## OsJ_31311, NAD(P)H-hydrate epimerase in Oryza sativa [Q8S7J1]

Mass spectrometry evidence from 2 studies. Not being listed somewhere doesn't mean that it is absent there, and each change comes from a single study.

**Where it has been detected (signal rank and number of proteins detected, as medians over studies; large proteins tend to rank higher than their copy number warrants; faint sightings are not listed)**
* seed | rank 1000 of 6000 (1 study)
* leaf | rank 1500 of 9100 (2 studies)

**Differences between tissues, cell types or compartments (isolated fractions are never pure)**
* seed vs leaf — Oryza sativa — 1.7× higher (n=3)